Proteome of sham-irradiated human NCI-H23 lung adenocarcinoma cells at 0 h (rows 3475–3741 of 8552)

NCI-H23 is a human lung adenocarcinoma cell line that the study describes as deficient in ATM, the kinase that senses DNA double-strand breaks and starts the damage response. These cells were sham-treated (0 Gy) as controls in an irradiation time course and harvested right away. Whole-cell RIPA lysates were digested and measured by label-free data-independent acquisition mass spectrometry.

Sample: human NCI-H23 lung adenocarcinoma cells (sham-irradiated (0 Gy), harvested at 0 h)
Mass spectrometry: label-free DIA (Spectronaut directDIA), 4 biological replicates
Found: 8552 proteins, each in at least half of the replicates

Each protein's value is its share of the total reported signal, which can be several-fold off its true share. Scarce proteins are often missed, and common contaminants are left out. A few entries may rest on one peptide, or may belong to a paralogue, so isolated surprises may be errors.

rank,gene,protein,share (ppm)
3475,COA7,Cytochrome c oxidase assembly factor 7,25
3476,BRAT1,Integrator complex assembly factor BRAT1,25
3477,MPC2,Mitochondrial pyruvate carrier 2,25
3478,CCDC90B,"Coiled-coil domain-containing protein 90B, mitochondrial",25
3479,TYW1,S-adenosyl-L-methionine-dependent tRNA 4-demethylwyosine synthase TYW1,25
3480,STRIP1,Striatin-interacting protein 1,25
3481,CRABP2,Cellular retinoic acid-binding protein 2,25
3482,AURKC,Aurora kinase C,25
3483,CHMP5,Charged multivesicular body protein 5,25
3484,PCYT1A,Choline-phosphate cytidylyltransferase A,25
3485,TGM2,Protein-glutamine gamma-glutamyltransferase 2,25
3486,GOLGA1,Golgin subfamily A member 1,25
3487,UBA3,NEDD8-activating enzyme E1 catalytic subunit,25
3488,ARMC8,Armadillo repeat-containing protein 8,25
3489,ZNF706,Zinc finger protein 706,25
3490,TFCP2,Alpha-globin transcription factor CP2,25
3491,DHX8,ATP-dependent RNA helicase DHX8,25
3492,MRPS14,Small ribosomal subunit protein uS14m,25
3493,SLC25A40,Mitochondrial glutathione transporter SLC25A40,25
3494,TRAPPC6B,Trafficking protein particle complex subunit 6B,25
3495,RAB29,Ras-related protein Rab-7L1,25
3496,BECN1,Beclin-1,25
3497,NEDD4L,E3 ubiquitin-protein ligase NEDD4-like,25
3498,INTS12,Integrator complex subunit 12,25
3499,NEK6,Serine/threonine-protein kinase Nek6,25
3500,VRK2,Serine/threonine-protein kinase VRK2,25
3501,RBM19,Probable RNA-binding protein 19,25
3502,CDCA2,Cell division cycle-associated protein 2,25
3503,SLC39A7,Zinc transporter SLC39A7,25
3504,LRRC8A,Volume-regulated anion channel subunit LRRC8A,25
3505,DNAJB2,DnaJ homolog subfamily B member 2,25
3506,STARD7,"StAR-related lipid transfer protein 7, mitochondrial",25
3507,PTK2,Focal adhesion kinase 1,25
3508,PARL,"Presenilin-associated rhomboid-like protein, mitochondrial",25
3509,NUDT1,Oxidized purine nucleoside triphosphate hydrolase,25
3510,PPP1R21,Protein phosphatase 1 regulatory subunit 21,25
3511,CDK8,Cyclin-dependent kinase 8,25
3512,SNRPF,Small nuclear ribonucleoprotein F,25
3513,CLN6,Ceroid-lipofuscinosis neuronal protein 6,25
3514,CARMIL1,Capping protein regulator and myosin 1 linker 1,25
3515,DGAT1,Diacylglycerol O-acyltransferase 1,25
3516,MED18,Mediator of RNA polymerase II transcription subunit 18,25
3517,BLOC1S1,Biogenesis of lysosome-related organelles complex 1 subunit 1,25
3518,LDLR,Low-density lipoprotein receptor,25
3519,TSPAN3,Tetraspanin-3,25
3520,MYC,Myc proto-oncogene protein,25
3521,BAG3,BAG family molecular chaperone regulator 3,24
3522,NCOA7,Nuclear receptor coactivator 7,24
3523,THEM4,Acyl-coenzyme A thioesterase THEM4,24
3524,TBK1,Serine/threonine-protein kinase TBK1,24
3525,GGA1,ADP-ribosylation factor-binding protein GGA1,24
3526,GDE1,Glycerophosphodiester phosphodiesterase 1,24
3527,INO80E,INO80 complex subunit E,24
3528,NEFM,Neurofilament medium polypeptide,24
3529,TCAF1,TRPM8 channel-associated factor 1,24
3530,TOR1A,Torsin-1A,24
3531,GAPVD1,GTPase-activating protein and VPS9 domain-containing protein 1,24
3532,PTPN6,Tyrosine-protein phosphatase non-receptor type 6,24
3533,MBD2,Methyl-CpG-binding domain protein 2,24
3534,NCBP2AS2,Protein NCBP2AS2,24
3535,GOLGA4,Golgin A4,24
3536,PNPO,Pyridoxine-5'-phosphate oxidase,24
3537,DCTN4,Dynactin subunit 4,24
3538,KIF22,Kinesin-like protein KIF22,24
3539,GALNT6,Polypeptide N-acetylgalactosaminyltransferase 6,24
3540,INTS4,Integrator complex subunit 4,24
3541,EIF2B3,Translation initiation factor eIF2B subunit gamma,24
3542,MT-ND4,NADH-ubiquinone oxidoreductase chain 4,24
3543,RNF181,E3 ubiquitin-protein ligase RNF181,24
3544,DMAC2,Distal membrane-arm assembly complex protein 2,24
3545,NAT14,Probable N-acetyltransferase 14,24
3546,TRIP13,Pachytene checkpoint protein 2 homolog,24
3547,GCLM,Glutamate--cysteine ligase regulatory subunit,24
3548,RTKN,Rhotekin,24
3549,SMTN,Smoothelin,24
3550,CDCA8,Borealin,24
3551,MDN1,Midasin,24
3552,CERS5,Ceramide synthase 5,24
3553,CMBL,Carboxymethylenebutenolidase homolog,24
3554,NDUFAF1,"Complex I intermediate-associated protein 30, mitochondrial",24
3555,USP3,Ubiquitin carboxyl-terminal hydrolase 3,24
3556,SLC25A51,Mitochondrial nicotinamide adenine dinucleotide transporter SLC25A51,24
3557,SLC25A33,Solute carrier family 25 member 33,24
3558,RTF1,RNA polymerase-associated protein RTF1 homolog,24
3559,FANCD2,Fanconi anemia group D2 protein,24
3560,KDM3A,Lysine-specific demethylase 3A,24
3561,SMIM13,Small integral membrane protein 13,24
3562,CTDNEP1,CTD nuclear envelope phosphatase 1,24
3563,SMAP1,Stromal membrane-associated protein 1,24
3564,BABAM2,BRISC and BRCA1-A complex member 2,24
3565,CWC25,Pre-mRNA-splicing factor CWC25 homolog,24
3566,SEL1L,Protein sel-1 homolog 1,24
3567,WAC,WW domain-containing adapter protein with coiled-coil,24
3568,ACOX3,Peroxisomal acyl-coenzyme A oxidase 3,24
3569,PPP4R1,Serine/threonine-protein phosphatase 4 regulatory subunit 1,24
3570,NUB1,NEDD8 ultimate buster 1,24
3571,NOB1,RNA-binding protein NOB1,24
3572,GOLM2,Protein GOLM2,24
3573,NEMP1,Nuclear envelope integral membrane protein 1,24
3574,STX16,Syntaxin-16,24
3575,KIAA1191,Putative monooxygenase p33MONOX,24
3576,RAB9A,Ras-related protein Rab-9A,24
3577,MED22,Mediator of RNA polymerase II transcription subunit 22,24
3578,GFAP,Glial fibrillary acidic protein,24
3579,METAP1,Methionine aminopeptidase 1,24
3580,VPS16,Vacuolar protein sorting-associated protein 16 homolog,24
3581,PRR14,Proline-rich protein 14,24
3582,SMARCA1,SWI/SNF-related matrix-associated actin-dependent regulator of chromatin subfamily A member 1,24
3583,ESD,S-formylglutathione hydrolase,24
3584,CDCA5,Sororin,24
3585,SEC22A,Vesicle-trafficking protein SEC22a,24
3586,RAD18,E3 ubiquitin-protein ligase RAD18,24
3587,DENND10,DENN domain-containing protein 10,24
3588,BLTP2,Bridge-like lipid transfer protein family member 2,24
3589,CMTM6,CKLF-like MARVEL transmembrane domain-containing protein 6,24
3590,OSBPL8,Oxysterol-binding protein-related protein 8,24
3591,SAMD1,Sterile alpha motif domain-containing protein 1,24
3592,GRK2,Beta-adrenergic receptor kinase 1,24
3593,PPP5C,Serine/threonine-protein phosphatase 5,24
3594,BLVRB,Flavin reductase (NADPH),24
3595,SKIC2,SKI2 subunit of superkiller complex,24
3596,RXRB,Retinoic acid receptor RXR-beta,24
3597,NAA30,N-alpha-acetyltransferase 30,24
3598,YAF2,YY1-associated factor 2,24
3599,NEDD1,Protein NEDD1,24
3600,COMMD4,COMM domain-containing protein 4,24
3601,FIBP,Acidic fibroblast growth factor intracellular-binding protein,23
3602,P3H2,Prolyl 3-hydroxylase 2,23
3603,MALSU1,Mitochondrial assembly of ribosomal large subunit protein 1,23
3604,SCAF1,"Splicing factor, arginine/serine-rich 19",23
3605,MPHOSPH6,M-phase phosphoprotein 6,23
3606,MYEF2,Myelin expression factor 2,23
3607,MLLT1,Protein ENL,23
3608,DHRS1,Dehydrogenase/reductase SDR family member 1,23
3609,SLC35B1,Solute carrier family 35 member B1,23
3610,EPHB4,Ephrin type-B receptor 4,23
3611,PTDSS1,Phosphatidylserine synthase 1,23
3612,GAK,Cyclin-G-associated kinase,23
3613,GCFC2,Intron Large complex component GCFC2,23
3614,IGLL5,Immunoglobulin lambda-like polypeptide 5,23
3615,ANO10,Anoctamin-10,23
3616,MRPL33,Large ribosomal subunit protein bL33m,23
3617,UBA52,Ubiquitin-ribosomal protein eL40 fusion protein,23
3618,GTF2H4,General transcription factor IIH subunit 4,23
3619,TIMM22,Mitochondrial import inner membrane translocase subunit Tim22,23
3620,MCL1,Induced myeloid leukemia cell differentiation protein Mcl-1,23
3621,CC2D1B,Coiled-coil and C2 domain-containing protein 1B,23
3622,NFXL1,NF-X1-type zinc finger protein NFXL1,23
3623,CAB39L,Calcium-binding protein 39-like,23
3624,CARD19,Caspase recruitment domain-containing protein 19,23
3625,IFT56,Intraflagellar transport protein 56,23
3626,WTAP,Pre-mRNA-splicing regulator WTAP,23
3627,MPV17,Mitochondrial inner membrane protein Mpv17,23
3628,FASTKD3,"FAST kinase domain-containing protein 3, mitochondrial",23
3629,DCTN5,Dynactin subunit 5,23
3630,PTGR3,Prostaglandin reductase 3,23
3631,CNOT9,CCR4-NOT transcription complex subunit 9,23
3632,PPP2R5E,Serine/threonine-protein phosphatase 2A 56 kDa regulatory subunit epsilon isoform,23
3633,ETFRF1,Electron transfer flavoprotein regulatory factor 1,23
3634,PSMD9,26S proteasome non-ATPase regulatory subunit 9,23
3635,CTTNBP2NL,CTTNBP2 N-terminal-like protein,23
3636,ARFIP1,Arfaptin-1,23
3637,EIF2B4,Translation initiation factor eIF2B subunit delta,23
3638,PLAA,Phospholipase A-2-activating protein,23
3639,CHAMP1,Chromosome alignment-maintaining phosphoprotein 1,23
3640,SEPTIN10,Septin-10,23
3641,LACTB2,Endoribonuclease LACTB2,23
3642,WDR82,WD repeat-containing protein 82,23
3643,GMPPB,Mannose-1-phosphate guanylyltransferase catalytic subunit beta,23
3644,PIGW,Glucosaminyl-phosphatidylinositol-acyltransferase PIGW,23
3645,ASF1B,Histone chaperone ASF1B,23
3646,PEX13,Peroxisomal membrane protein PEX13,23
3647,METTL16,RNA N(6)-adenosine-methyltransferase METTL16,23
3648,UBL4A,Ubiquitin-like protein 4A,23
3649,NUDT9,"ADP-ribose pyrophosphatase, mitochondrial",23
3650,COA1,Cytochrome c oxidase assembly factor 1 homolog,23
3651,CUSTOS,Protein CUSTOS,23
3652,MED21,Mediator of RNA polymerase II transcription subunit 21,23
3653,ZGPAT,Zinc finger CCCH-type with G patch domain-containing protein,23
3654,RPP14,Ribonuclease P protein subunit p14,23
3655,TRAM1,Translocating chain-associated membrane protein 1,23
3656,SERPINB8,Serpin B8,23
3657,TNFRSF10A,Tumor necrosis factor receptor superfamily member 10A,23
3658,CHD3,DNA helicase,23
3659,LTV1,Protein LTV1 homolog,23
3660,PIGO,"GPI ethanolamine phosphate transferase 3, catalytic subunit",23
3661,PRC1,Protein regulator of cytokinesis 1,23
3662,SNAPIN,SNARE-associated protein Snapin,23
3663,CCNYL1,Cyclin-Y-like protein 1,23
3664,HECTD1,E3 ubiquitin-protein ligase HECTD1,23
3665,PNKP,Bifunctional polynucleotide phosphatase/kinase,23
3666,POLR1D,"Protein POLR1D, isoform 2",23
3667,DPH1,2-(3-amino-3-carboxypropyl)histidine synthase subunit 1,23
3668,CDK5RAP1,Mitochondrial tRNA methylthiotransferase CDK5RAP1,23
3669,YTHDF1,YTH domain-containing family protein 1,23
3670,FRG1,Protein FRG1,23
3671,PNPLA8,Calcium-independent phospholipase A2-gamma,23
3672,CHPF2,Chondroitin sulfate glucuronyltransferase,23
3673,RUSF1,RUS family member 1,23
3674,TBC1D20,TBC1 domain family member 20,23
3675,E5RI56,S-phase kinase-associated protein 1,23
3676,PCYOX1L,Prenylcysteine oxidase 1-like,23
3677,SLC30A6,Zinc transporter 6,23
3678,SFXN3,Sideroflexin-3,22
3679,SEC11C,Signal peptidase complex catalytic subunit SEC11C,22
3680,ISG15,Ubiquitin-like protein ISG15,22
3681,TDRKH,Tudor and KH domain-containing protein,22
3682,C9orf78,Splicing factor C9orf78,22
3683,TTK,Dual specificity protein kinase TTK,22
3684,STAG1,Cohesin subunit SA-1,22
3685,RIN1,Ras and Rab interactor 1,22
3686,CEP55,Centrosomal protein of 55 kDa,22
3687,MAN2A1,Alpha-mannosidase 2,22
3688,NOL6,Nucleolar protein 6,22
3689,INTS7,Integrator complex subunit 7,22
3690,SRGAP2,SLIT-ROBO Rho GTPase activating protein 2,22
3691,CIAO1,Probable cytosolic iron-sulfur protein assembly protein CIAO1,22
3692,MAN1A2,"Mannosyl-oligosaccharide 1,2-alpha-mannosidase IB",22
3693,NOP10,H/ACA ribonucleoprotein complex subunit 3,22
3694,CCNC,Cyclin-C,22
3695,DNM1,dynamin GTPase,22
3696,MYO19,Unconventional myosin-XIX,22
3697,PSPH,Phosphoserine phosphatase,22
3698,ORMDL2,ORM1-like protein 2,22
3699,TOMM5,Mitochondrial import receptor subunit TOM5 homolog,22
3700,RSBN1,Lysine-specific demethylase 9,22
3701,DHRS2,"Dehydrogenase/reductase SDR family member 2, mitochondrial",22
3702,VARS2,valine--tRNA ligase,22
3703,DEGS1,Sphingolipid delta(4)-desaturase DES1,22
3704,LIPA,Lysosomal acid lipase/cholesteryl ester hydrolase,22
3705,SENP3,Sentrin-specific protease 3,22
3706,KIF21A,Kinesin-like protein KIF21A,22
3707,H6PD,GDH/6PGL endoplasmic bifunctional protein,22
3708,RP2,Protein XRP2,22
3709,HAGH,"Hydroxyacylglutathione hydrolase, mitochondrial",22
3710,CHLSN,Protein cholesin,22
3711,C3,Complement C3,22
3712,GATD1,Glutamine amidotransferase-like class 1 domain-containing protein 1,22
3713,NOPCHAP1,NOP protein chaperone 1,22
3714,LAMTOR5,Ragulator complex protein LAMTOR5,22
3715,ACAP2,"Arf-GAP with coiled-coil, ANK repeat and PH domain-containing protein 2",22
3716,COG7,Conserved oligomeric Golgi complex subunit 7,22
3717,MYADM,Myeloid-associated differentiation marker,22
3718,PPP1R13L,RelA-associated inhibitor,22
3719,ITGB5,Integrin beta-5,22
3720,INTS6,Integrator complex subunit 6,22
3721,VAMP5,Vesicle-associated membrane protein 5,22
3722,GSK3B,Glycogen synthase kinase-3 beta,22
3723,TMEM106B,Transmembrane protein 106B,22
3724,PAF1,RNA polymerase II-associated factor 1 homolog,22
3725,PIEZO1,Piezo-type mechanosensitive ion channel component 1,22
3726,PRTFDC1,Phosphoribosyltransferase domain-containing protein 1,22
3727,RLIG1,RNA ligase 1,22
3728,SCARB1,Scavenger receptor class B member 1,22
3729,TRIP4,Activating signal cointegrator 1,22
3730,PODXL,Podocalyxin,22
3731,RPF2,Ribosome production factor 2 homolog,22
3732,DTD1,D-aminoacyl-tRNA deacylase 1,22
3733,MCEE,"Methylmalonyl-CoA epimerase, mitochondrial",22
3734,TMEM237,Transmembrane protein 237,22
3735,LRRFIP1,Leucine-rich repeat flightless-interacting protein 1,22
3736,TWF2,Twinfilin-2,22
3737,MFSD5,Molybdate-anion transporter,22
3738,TAF5,Transcription initiation factor TFIID subunit 5,22
3739,VWA5A,von Willebrand factor A domain-containing protein 5A,22
3740,SAP130,Histone deacetylase complex subunit SAP130,22
3741,INPP5K,Inositol polyphosphate 5-phosphatase K,22